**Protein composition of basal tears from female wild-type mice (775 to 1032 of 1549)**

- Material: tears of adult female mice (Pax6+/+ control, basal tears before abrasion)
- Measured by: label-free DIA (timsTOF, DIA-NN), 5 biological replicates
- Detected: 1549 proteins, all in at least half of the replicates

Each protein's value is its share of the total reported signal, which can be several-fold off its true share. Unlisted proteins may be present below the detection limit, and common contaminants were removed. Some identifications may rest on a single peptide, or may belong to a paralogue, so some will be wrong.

| Rank | Gene | Accession | Protein name | Amount (ppm) |
| --- | --- | --- | --- | --- |
| 775 | Srsf2 | Q62093 | Serine/arginine-rich splicing factor 2 | 49 |
| 776 | Ptpa | P58389 | Serine/threonine-protein phosphatase 2A activator | 48 |
| 777 | Agt | P11859 | Angiotensinogen | 48 |
| 778 | Eif3b | Q8JZQ9 | Eukaryotic translation initiation factor 3 subunit B | 48 |
| 779 | Cast | P51125 | Calpastatin | 48 |
| 780 | Acat2 | Q8CAY6 | Acetyl-CoA acetyltransferase, cytosolic | 48 |
| 781 | Pts | Q9R1Z7 | 6-pyruvoyl tetrahydrobiopterin synthase | 48 |
| 782 | Hars1 | Q61035 | Histidine--tRNA ligase, cytoplasmic | 48 |
| 783 | Nbeal2 | Q6ZQA0 | Neurobeachin-like protein 2 | 48 |
| 784 | Ola1 | Q9CZ30 | Obg-like ATPase 1 | 48 |
| 785 | Ehd4 | Q9EQP2 | EH domain-containing protein 4 | 48 |
| 786 | Hspa9 | P38647 | Stress-70 protein, mitochondrial | 48 |
| 787 | P01660 | P01660 | Ig kappa chain V-III region PC 3741/TEPC 111 | 48 |
| 788 | Psmd12 | Q9D8W5 | 26S proteasome non-ATPase regulatory subunit 12 | 48 |
| 789 | Gnai3 | Q9DC51 | Guanine nucleotide-binding protein G(i) subunit alpha-3 | 48 |
| 790 | Dctn3 | Q9Z0Y1 | Dynactin subunit 3 | 48 |
| 791 | Lsr | Q99KG5 | Lipolysis-stimulated lipoprotein receptor | 48 |
| 792 | Sftpd | P50404 | Pulmonary surfactant-associated protein D | 47 |
| 793 | Fau | P62862 | Ubiquitin-like FUBI-ribosomal protein eS30 fusion protein | 47 |
| 794 | Dars1 | Q922B2 | Aspartate--tRNA ligase, cytoplasmic | 47 |
| 795 | Lxn | P70202 | Latexin | 47 |
| 796 | Arf4 | P61750 | ADP-ribosylation factor 4 | 47 |
| 797 | Psmd1 | Q3TXS7 | 26S proteasome non-ATPase regulatory subunit 1 | 47 |
| 798 | Hnrnpa1 | P49312 | Heterogeneous nuclear ribonucleoprotein A1 | 47 |
| 799 | Manf | Q9CXI5 | Mesencephalic astrocyte-derived neurotrophic factor | 47 |
| 800 | Ufm1 | P61961 | Ubiquitin-fold modifier 1 | 47 |
| 801 | Abi1 | Q8CBW3 | Abl interactor 1 | 47 |
| 802 | Nars1 | Q8BP47 | Asparagine--tRNA ligase, cytoplasmic | 47 |
| 803 | Gfus | P23591 | GDP-L-fucose synthase | 47 |
| 804 | Clip1 | Q922J3 | CAP-Gly domain-containing linker protein 1 | 47 |
| 805 | Napa | Q9DB05 | Alpha-soluble NSF attachment protein | 47 |
| 806 | Pxylp1 | Q8BHA9 | 2-phosphoxylose phosphatase 1 | 47 |
| 807 | Cmas | Q99KK2 | N-acylneuraminate cytidylyltransferase | 47 |
| 808 | Srm | Q64674 | Spermidine synthase | 46 |
| 809 | Igkv9-120 | P01639 | Immunoglobulin kappa chain variable 9-120 | 46 |
| 810 | Arl1 | P61211 | ADP-ribosylation factor-like protein 1 | 46 |
| 811 | Hebp2 | Q9WU63 | Heme-binding protein 2 | 46 |
| 812 | Mgst3 | Q9CPU4 | Glutathione S-transferase 3, mitochondrial | 46 |
| 813 | Ap1b1 | O35643 | AP-1 complex subunit beta-1 | 46 |
| 814 | Clta | O08585 | Clathrin light chain A | 46 |
| 815 | Crot | Q9DC50 | Peroxisomal carnitine O-octanoyltransferase | 46 |
| 816 | Apeh | Q8R146 | Acylamino-acid-releasing enzyme | 46 |
| 817 | Lamp2 | P17047 | Lysosome-associated membrane glycoprotein 2 | 46 |
| 818 | Dctn1 | O08788 | Dynactin subunit 1 | 46 |
| 819 | Naxe | Q8K4Z3 | NAD(P)H-hydrate epimerase | 46 |
| 820 | Gss | P51855 | Glutathione synthetase | 46 |
| 821 | Tjp1 | P39447 | Tight junction protein 1 | 46 |
| 822 | Lman1 | Q9D0F3 | Protein ERGIC-53 | 46 |
| 823 | Csk | P41241 | Tyrosine-protein kinase CSK | 45 |
| 824 | Lrp2 | A2ARV4 | Low-density lipoprotein receptor-related protein 2 | 45 |
| 825 | Galnt3 | P70419 | Polypeptide N-acetylgalactosaminyltransferase 3 | 45 |
| 826 | Sgta | Q8BJU0 | Small glutamine-rich tetratricopeptide repeat-containing protein alpha | 45 |
| 827 | Fuca2 | Q99KR8 | Plasma alpha-L-fucosidase | 45 |
| 828 | Mthfd1 | Q922D8 | C-1-tetrahydrofolate synthase, cytoplasmic | 45 |
| 829 | Dsg3 | O35902 | Desmoglein-3 | 44 |
| 830 | Tnfsf13 | Q9D777 | Tumor necrosis factor ligand superfamily member 13 | 44 |
| 831 | Eml2 | Q7TNG5 | Echinoderm microtubule-associated protein-like 2 | 44 |
| 832 | Rps5 | P97461 | Small ribosomal subunit protein uS7 | 44 |
| 833 | Uba7 | Q9DBK7 | Ubiquitin-like modifier-activating enzyme 7 | 44 |
| 834 | Elob | P62869 | Elongin-B | 44 |
| 835 | Ddx39b | Q9Z1N5 | Spliceosome RNA helicase Ddx39b | 44 |
| 836 | Eif3a | P23116 | Eukaryotic translation initiation factor 3 subunit A | 44 |
| 837 | Hpcal1 | P62748 | Hippocalcin-like protein 1 | 44 |
| 838 | Slc25a12 | Q8BH59 | Electrogenic aspartate/glutamate antiporter SLC25A12, mitochondrial | 44 |
| 839 | Ace | P09470 | Angiotensin-converting enzyme | 44 |
| 840 | Erlin2 | Q8BFZ9 | Erlin-2 | 44 |
| 841 | Ap1m2 | Q9WVP1 | AP-1 complex subunit mu-2 | 44 |
| 842 | Huwe1 | Q7TMY8 | E3 ubiquitin-protein ligase HUWE1 | 44 |
| 843 | Gstm2 | P15626 | Glutathione S-transferase Mu 2 | 44 |
| 844 | Stfa3 | P35173 | Stefin-3 | 43 |
| 845 | Trim16 | Q99PP9 | Tripartite motif-containing protein 16 | 43 |
| 846 | Phyhip | Q8K0S0 | Phytanoyl-CoA hydroxylase-interacting protein | 43 |
| 847 | Rpl19 | P84099 | Large ribosomal subunit protein eL19 | 43 |
| 848 | Vps26a | P40336 | Vacuolar protein sorting-associated protein 26A | 43 |
| 849 | Sumo2 | P61957 | Small ubiquitin-related modifier 2 | 43 |
| 850 | Mat2b | Q99LB6 | Methionine adenosyltransferase 2 subunit beta | 43 |
| 851 | Tpm4 | Q6IRU2 | Tropomyosin alpha-4 chain | 43 |
| 852 | P01680 | P01680 | Ig kappa chain V-IV region S107B | 43 |
| 853 | Rala | P63321 | Ras-related protein Ral-A | 42 |
| 854 | Phgdh | Q61753 | D-3-phosphoglycerate dehydrogenase | 42 |
| 855 | Rpl38 | Q9JJI8 | Large ribosomal subunit protein eL38 | 42 |
| 856 | Nutf2 | P61971 | Nuclear transport factor 2 | 42 |
| 857 | Eif3e | P60229 | Eukaryotic translation initiation factor 3 subunit E | 42 |
| 858 | Gars1 | Q9CZD3 | Glycine--tRNA ligase | 42 |
| 859 | Cwh43 | Q91YL7 | PGAP2-interacting protein | 42 |
| 860 | Psmc4 | P54775 | 26S proteasome regulatory subunit 6B | 42 |
| 861 | Hnrnpu | Q8VEK3 | Heterogeneous nuclear ribonucleoprotein U | 42 |
| 862 | Uchl3 | Q9JKB1 | Ubiquitin carboxyl-terminal hydrolase isozyme L3 | 42 |
| 863 | Rab18 | P35293 | Ras-related protein Rab-18 | 42 |
| 864 | Rab3c/Rab3b | P62823 | Ras-related protein Rab-3C | 42 |
| 865 | Cox5a | P12787 | Cytochrome c oxidase subunit 5A, mitochondrial | 42 |
| 866 | Cbr3 | Q8K354 | Carbonyl reductase [NADPH] 3 | 42 |
| 867 | Nono | Q99K48 | Non-POU domain-containing octamer-binding protein | 41 |
| 868 | Psat1 | Q99K85 | Phosphoserine aminotransferase | 41 |
| 869 | Timp2 | P25785 | Metalloproteinase inhibitor 2 | 41 |
| 870 | Cyb5b | Q9CQX2 | Cytochrome b5 type B | 41 |
| 871 | Hnrnpf | Q9Z2X1 | Heterogeneous nuclear ribonucleoprotein F | 41 |
| 872 | Hprt1 | P00493 | Hypoxanthine-guanine phosphoribosyltransferase | 41 |
| 873 | Ptbp1 | P17225 | Polypyrimidine tract-binding protein 1 | 41 |
| 874 | Acsl6 | Q91WC3 | Long-chain-fatty-acid--CoA ligase 6 | 41 |
| 875 | Vamp8 | O70404 | Vesicle-associated membrane protein 8 | 41 |
| 876 | Grhpr | Q91Z53 | Glyoxylate reductase/hydroxypyruvate reductase | 41 |
| 877 | Ighg2b | P01867 | Immunoglobulin heavy constant gamma 2B | 41 |
| 878 | Atp5f1c | Q91VR2 | ATP synthase F(1) complex subunit gamma, mitochondrial | 41 |
| 879 | Prpsap2 | Q8R574 | Phosphoribosyl pyrophosphate synthase-associated protein 2 | 41 |
| 880 | Dnm2 | P39054 | Dynamin-2 | 41 |
| 881 | Flii | Q9JJ28 | Protein flightless-1 homolog | 41 |
| 882 | Psmd6 | Q99JI4 | 26S proteasome non-ATPase regulatory subunit 6 | 41 |
| 883 | Tmprss11d | Q8VHK8 | Transmembrane protease serine 11D | 41 |
| 884 | Hadhb | Q99JY0 | Trifunctional enzyme subunit beta, mitochondrial | 41 |
| 885 | Ruvbl2 | Q9WTM5 | RuvB-like 2 | 40 |
| 886 | Hnrnpd | Q60668 | Heterogeneous nuclear ribonucleoprotein D0 | 40 |
| 887 | Ppp2r2a | Q6P1F6 | Serine/threonine-protein phosphatase 2A 55 kDa regulatory subunit B alpha isoform | 40 |
| 888 | Galc | P54818 | Galactocerebrosidase | 40 |
| 889 | Rps26 | P62855 | Small ribosomal subunit protein eS26 | 40 |
| 890 | Ifi35 | Q9D8C4 | Interferon-induced 35 kDa protein homolog | 40 |
| 891 | Ddx3x | Q62167 | ATP-dependent RNA helicase DDX3X | 40 |
| 892 | Src | P05480 | Proto-oncogene tyrosine-protein kinase Src | 40 |
| 893 | Hnrnpab | Q99020 | Heterogeneous nuclear ribonucleoprotein A/B | 40 |
| 894 | Sema3c | Q62181 | Semaphorin-3C | 40 |
| 895 | Idi1 | P58044 | Isopentenyl-diphosphate Delta-isomerase 1 | 40 |
| 896 | Oasl1 | Q8VI94 | 2'-5'-oligoadenylate synthase-like protein 1 | 40 |
| 897 | Cuta | Q9CQ89 | Protein CutA | 40 |
| 898 | Psmd5 | Q8BJY1 | 26S proteasome non-ATPase regulatory subunit 5 | 40 |
| 899 | Tppp3 | Q9CRB6 | Tubulin polymerization-promoting protein family member 3 | 40 |
| 900 | Pon3 | Q62087 | Serum paraoxonase/lactonase 3 | 40 |
| 901 | Ppp1ca | P62137 | Serine/threonine-protein phosphatase PP1-alpha catalytic subunit | 40 |
| 902 | Etfa | Q99LC5 | Electron transfer flavoprotein subunit alpha, mitochondrial | 39 |
| 903 | Pfkl | P12382 | ATP-dependent 6-phosphofructokinase, liver type | 39 |
| 904 | Uso1 | Q9Z1Z0 | General vesicular transport factor p115 | 39 |
| 905 | Chit1 | Q9D7Q1 | Chitotriosidase-1 | 39 |
| 906 | Pdzk1ip1 | Q9CQH0 | PDZK1-interacting protein 1 | 39 |
| 907 | Gale | Q8R059 | UDP-glucose 4-epimerase | 39 |
| 908 | Csnk1a1 | Q8BK63 | Casein kinase I isoform alpha | 39 |
| 909 | Htra1 | Q9R118 | Serine protease HTRA1 | 39 |
| 910 | Hal | P35492 | Histidine ammonia-lyase | 39 |
| 911 | Lypla2 | Q9WTL7 | Acyl-protein thioesterase 2 | 39 |
| 912 | Ranbp1 | P34022 | Ran-specific GTPase-activating protein | 39 |
| 913 | Prdx3 | P20108 | Thioredoxin-dependent peroxide reductase, mitochondrial | 39 |
| 914 | Cmah | Q61419 | Cytidine monophosphate-N-acetylneuraminic acid hydroxylase | 39 |
| 915 | Ephx2 | P34914 | Bifunctional epoxide hydrolase 2 | 38 |
| 916 | QNG1 | G3X8U3 | Queuosine 5'-phosphate N-glycosylase/hydrolase | 38 |
| 917 | Ppp1r7 | Q3UM45 | Protein phosphatase 1 regulatory subunit 7 | 38 |
| 918 | Igkv5-48 | P01642 | Immunoglobulin kappa variable 5-48 | 38 |
| 919 | Tubb6 | Q922F4 | Tubulin beta-6 chain | 38 |
| 920 | Eif3c | Q8R1B4 | Eukaryotic translation initiation factor 3 subunit C | 38 |
| 921 | Atp5me | Q06185 | ATP synthase F(0) complex subunit e, mitochondrial | 38 |
| 922 | Psmb9 | P28076 | Proteasome subunit beta type-9 | 38 |
| 923 | Sptbn1 | Q62261 | Spectrin beta chain, non-erythrocytic 1 | 38 |
| 924 | Tubb2a | Q7TMM9 | Tubulin beta-2A chain | 37 |
| 925 | Myo1d | Q5SYD0 | Unconventional myosin-Id | 37 |
| 926 | Elp1 | Q7TT37 | Elongator complex protein 1 | 37 |
| 927 | Samd9l | Q69Z37 | Sterile alpha motif domain-containing protein 9-like | 37 |
| 928 | Etfb | Q9DCW4 | Electron transfer flavoprotein subunit beta | 37 |
| 929 | Casp7 | P97864 | Caspase-7 | 37 |
| 930 | Srsf1 | Q6PDM2 | Serine/arginine-rich splicing factor 1 | 37 |
| 931 | H1-0 | P10922 | Histone H1.0 | 37 |
| 932 | Flna | Q8BTM8 | Filamin-A | 37 |
| 933 | Ass1 | P16460 | Argininosuccinate synthase | 37 |
| 934 | Ctsh | P49935 | Pro-cathepsin H | 37 |
| 935 | Pld3 | O35405 | 5'-3' exonuclease PLD3 | 37 |
| 936 | Pum2/Pum1 | Q80U58 | Pumilio homolog 2 | 37 |
| 937 | Eif3f | Q9DCH4 | Eukaryotic translation initiation factor 3 subunit F | 37 |
| 938 | Nsf | P46460 | Vesicle-fusing ATPase | 37 |
| 939 | Cse1l | Q9ERK4 | Exportin-2 | 37 |
| 940 | Atp5f1d | Q9D3D9 | ATP synthase F(1) complex subunit delta, mitochondrial | 37 |
| 941 | Rps20 | P60867 | Small ribosomal subunit protein uS10 | 37 |
| 942 | Btf3l4 | Q9CQH7 | Transcription factor BTF3 homolog 4 | 37 |
| 943 | Prkcsh | O08795 | Glucosidase 2 subunit beta | 36 |
| 944 | Rars1 | Q9D0I9 | Arginine--tRNA ligase, cytoplasmic | 36 |
| 945 | Csrp1 | P97315 | Cysteine and glycine-rich protein 1 | 36 |
| 946 | Chmp4b | Q9D8B3 | Charged multivesicular body protein 4b | 36 |
| 947 | Wasf2 | Q8BH43 | Actin-binding protein WASF2 | 36 |
| 948 | Cars1 | Q9ER72 | Cysteine--tRNA ligase, cytoplasmic | 36 |
| 949 | Plbd1 | Q8VCI0 | Phospholipase B-like 1 | 36 |
| 950 | Txnrd1 | Q9JMH6 | Thioredoxin reductase 1, cytoplasmic | 36 |
| 951 | Lypd2 | Q9DD23 | Ly6/PLAUR domain-containing protein 2 | 36 |
| 952 | Stk24 | Q99KH8 | Serine/threonine-protein kinase 24 | 36 |
| 953 | Rbbp4 | Q60972 | Histone-binding protein RBBP4 | 36 |
| 954 | Pfkfb2 | P70265 | 6-phosphofructo-2-kinase/fructose-2,6-bisphosphatase 2 | 36 |
| 955 | Pcmt1 | P23506 | Protein-L-isoaspartate(D-aspartate) O-methyltransferase | 36 |
| 956 | Hspe1 | Q64433 | 10 kDa heat shock protein, mitochondrial | 36 |
| 957 | Ecm1 | Q61508 | Extracellular matrix protein 1 | 36 |
| 958 | Ppm1b | P36993 | Protein phosphatase 1B | 36 |
| 959 | Galnt4 | O08832 | Polypeptide N-acetylgalactosaminyltransferase 4 | 35 |
| 960 | Xpnpep1 | Q6P1B1 | Xaa-Pro aminopeptidase 1 | 35 |
| 961 | Golm1 | Q91XA2 | Golgi membrane protein 1 | 35 |
| 962 | Ephx1 | Q9D379 | Epoxide hydrolase 1 | 35 |
| 963 | Atp6v1f | Q9D1K2 | V-type proton ATPase subunit F | 35 |
| 964 | Ugdh | O70475 | UDP-glucose 6-dehydrogenase | 35 |
| 965 | Phb2 | O35129 | Prohibitin-2 | 35 |
| 966 | Gps1 | Q99LD4 | COP9 signalosome complex subunit 1 | 35 |
| 967 | Pc | Q05920 | Pyruvate carboxylase, mitochondrial | 35 |
| 968 | Rtn4 | Q99P72 | Reticulon-4 | 35 |
| 969 | Pdcd6 | P12815 | Programmed cell death protein 6 | 35 |
| 970 | Hmgcs1 | Q8JZK9 | Hydroxymethylglutaryl-CoA synthase, cytoplasmic | 35 |
| 971 | Aco1 | P28271 | Cytoplasmic aconitate hydratase | 35 |
| 972 | Man2b1 | O09159 | Lysosomal alpha-mannosidase | 35 |
| 973 | Acadl | P51174 | Long-chain specific acyl-CoA dehydrogenase, mitochondrial | 35 |
| 974 | Hnrnpc | Q9Z204 | Heterogeneous nuclear ribonucleoproteins C1/C2 | 35 |
| 975 | Cldn4 | O35054 | Claudin-4 | 35 |
| 976 | Aldh2 | P47738 | Aldehyde dehydrogenase, mitochondrial | 35 |
| 977 | Gstt3 | Q99L20 | Glutathione S-transferase theta-3 | 35 |
| 978 | Yap1 | P46938 | Transcriptional coactivator YAP1 | 35 |
| 979 | Pfdn2 | O70591 | Prefoldin subunit 2 | 35 |
| 980 | Ipo5 | Q8BKC5 | Importin-5 | 35 |
| 981 | Bpnt1 | Q9Z0S1 | 3'(2'),5'-bisphosphate nucleotidase 1 | 35 |
| 982 | Atp5pd | Q9DCX2 | ATP synthase peripheral stalk subunit d, mitochondrial | 35 |
| 983 | Eif3k | Q9DBZ5 | Eukaryotic translation initiation factor 3 subunit K | 35 |
| 984 | Mdp1 | Q9D967 | Magnesium-dependent phosphatase 1 | 35 |
| 985 | Actn1 | Q7TPR4 | Alpha-actinin-1 | 35 |
| 986 | Nae1 | Q8VBW6 | NEDD8-activating enzyme E1 regulatory subunit | 35 |
| 987 | Phb1 | P67778 | Prohibitin 1 | 34 |
| 988 | Stat1 | P42225 | Signal transducer and activator of transcription 1 | 34 |
| 989 | Mpst | Q99J99 | 3-mercaptopyruvate sulfurtransferase | 34 |
| 990 | Hadha | Q8BMS1 | Trifunctional enzyme subunit alpha, mitochondrial | 34 |
| 991 | Wfs1 | P56695 | Wolframin | 34 |
| 992 | Arpp19/Ensa | P56212 | cAMP-regulated phosphoprotein 19 | 34 |
| 993 | Dpp7 | Q9ET22 | Dipeptidyl peptidase 2 | 34 |
| 994 | Hnrnpm | Q9D0E1 | Heterogeneous nuclear ribonucleoprotein M | 34 |
| 995 | Ddost | O54734 | Dolichyl-diphosphooligosaccharide--protein glycosyltransferase 48 kDa subunit | 34 |
| 996 | Cyb5r3 | Q9DCN2 | NADH-cytochrome b5 reductase 3 | 34 |
| 997 | Sbds | P70122 | Ribosome maturation protein SBDS | 34 |
| 998 | Clic5 | Q8BXK9 | Chloride intracellular channel protein 5 | 34 |
| 999 | Rpl5 | P47962 | Large ribosomal subunit protein uL18 | 34 |
| 1000 | Strn3 | Q9ERG2 | Striatin-3 | 34 |
| 1001 | Manba | Q8K2I4 | Beta-mannosidase | 34 |
| 1002 | Slc25a24 | Q8BMD8 | Mitochondrial adenyl nucleotide antiporter SLC25A24 | 34 |
| 1003 | Rps27 | Q6ZWU9 | Small ribosomal subunit protein eS27 | 34 |
| 1004 | Surf4 | Q64310 | Surfeit locus protein 4 | 34 |
| 1005 | Tpd52l2 | Q9CYZ2 | Tumor protein D54 | 34 |
| 1006 | Cyp2f2 | P33267 | Cytochrome P450 2F2 | 34 |
| 1007 | Rps21 | Q9CQR2 | Small ribosomal subunit protein eS21 | 33 |
| 1008 | Clint1 | Q99KN9 | Clathrin interactor 1 | 33 |
| 1009 | Gipc1 | Q9Z0G0 | PDZ domain-containing protein GIPC1 | 33 |
| 1010 | Inpp1 | P49442 | Inositol polyphosphate 1-phosphatase | 33 |
| 1011 | Aqp3 | Q8R2N1 | Aquaporin-3 | 33 |
| 1012 | Copz1 | P61924 | Coatomer subunit zeta-1 | 33 |
| 1013 | Dnm1l | Q8K1M6 | Dynamin-1-like protein | 33 |
| 1014 | Uap1 | Q91YN5 | UDP-N-acetylhexosamine pyrophosphorylase | 33 |
| 1015 | Shmt1 | P50431 | Serine hydroxymethyltransferase, cytosolic | 33 |
| 1016 | Casp3 | P70677 | Caspase-3 | 33 |
| 1017 | Eif2s1 | Q6ZWX6 | Eukaryotic translation initiation factor 2 subunit 1 | 33 |
| 1018 | Rnf213 | E9Q555 | E3 ubiquitin-protein ligase RNF213 | 33 |
| 1019 | Ube2h | P62257 | Ubiquitin-conjugating enzyme E2 H | 32 |
| 1020 | Plin3 | Q9DBG5 | Perilipin-3 | 32 |
| 1021 | Ap2a2 | P17427 | AP-2 complex subunit alpha-2 | 32 |
| 1022 | Nap1l1 | P28656 | Nucleosome assembly protein 1-like 1 | 32 |
| 1023 | Lzic | Q8K3C3 | Protein LZIC | 32 |
| 1024 | Arfip1 | G5E8V9 | Arfaptin-1 | 32 |
| 1025 | Aars1 | Q8BGQ7 | Alanine--tRNA ligase, cytoplasmic | 32 |
| 1026 | Rps24 | P62849 | Small ribosomal subunit protein eS24 | 32 |
| 1027 | Bcl2l13 | P59017 | Bcl-2-like protein 13 | 32 |
| 1028 | Asl | Q91YI0 | Argininosuccinate lyase | 32 |
| 1029 | Twf1 | Q91YR1 | Twinfilin-1 | 32 |
| 1030 | Naca | P70670 | Nascent polypeptide-associated complex subunit alpha, muscle-specific form | 32 |
| 1031 | Atp6v1h | Q8BVE3 | V-type proton ATPase subunit H | 32 |
| 1032 | Klk1 | P15947 | Kallikrein-1 | 32 |